## C4B63_54g69 (Aspartate aminotransferase), Trypanosoma cruzi

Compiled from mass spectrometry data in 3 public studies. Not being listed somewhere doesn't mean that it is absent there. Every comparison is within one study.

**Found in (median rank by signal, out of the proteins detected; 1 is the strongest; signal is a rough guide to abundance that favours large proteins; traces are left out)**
• trypomastigotes: #64 of 2300 (1 study)
• cultured cells: #190 of 3200 (1 study)

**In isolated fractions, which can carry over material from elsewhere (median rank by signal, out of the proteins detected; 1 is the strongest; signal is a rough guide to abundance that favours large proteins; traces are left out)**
• cultured cells, soluble fraction: #80 of 2000 (1 study)

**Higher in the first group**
• cell-derived trypomastigotes vs epimastigotes, in Trypanosoma cruzi Sylvio X10 cell culture-derived trypomastigotes from infected H9-C2 cardiomyocyte cultures vs Trypanosoma cruzi Sylvio X10 epimastigotes from axenic culture: 2.5× (n=4)

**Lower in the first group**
• amastigotes vs epimastigotes, in Trypanosoma cruzi Sylvio X10 amastigotes purified from infected H9-C2 cardiomyocyte cultures vs Trypanosoma cruzi Sylvio X10 epimastigotes from axenic culture: 3.3× (n=4)